Macaca mulatta NEFL, Neurofilament light polypeptide

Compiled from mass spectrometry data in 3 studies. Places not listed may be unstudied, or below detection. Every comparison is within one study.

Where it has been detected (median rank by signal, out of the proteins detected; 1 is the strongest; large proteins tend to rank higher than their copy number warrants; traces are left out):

hypothalamus | rank 23 of 6100 (1 study)
hippocampus | rank 44 of 5800 (1 study)
thyroid gland | rank 58 of 5000 (1 study)
facial skin | rank 61 of 3400 (1 study)
thymus | rank 96 of 6800 (1 study)
supramarginal gyrus | rank 110 of 6200 (1 study)
superior temporal gyrus | rank 150 of 6000 (1 study)
frontal pole | rank 200 of 6000 (1 study)
carotid artery | rank 1200 of 4500 (1 study)
dorsolateral prefrontal cortex | rank 590 of 1100 (1 study)
adrenal gland | rank 2500 of 7100 (1 study)
skin of back | rank 3100 of 5300 (1 study)
fallopian tube | rank 4400 of 6400 (1 study)

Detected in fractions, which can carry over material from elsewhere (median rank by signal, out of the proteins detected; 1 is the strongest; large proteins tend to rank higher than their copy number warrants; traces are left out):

prefrontal cortex, heat-stable fraction | rank 160 of 1200 (1 study)